## Mannose-6-phosphate isomerase (MPI), Canis lupus

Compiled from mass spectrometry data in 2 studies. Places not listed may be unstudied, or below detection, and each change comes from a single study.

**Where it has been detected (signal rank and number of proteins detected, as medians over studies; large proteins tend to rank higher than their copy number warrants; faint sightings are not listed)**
endothelial colony-forming cells [no. 4100 of 7200 (1 study)]

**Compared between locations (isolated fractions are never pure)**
pooled cerebrospinal fluid from dogs | SEC fraction 3 (EV-enriched) vs intact CSF | 5x higher (n=3)
pooled cerebrospinal fluid from dogs | SEC fraction 3 vs SEC fraction 5 | quantified only in SEC fraction 3 (n=3)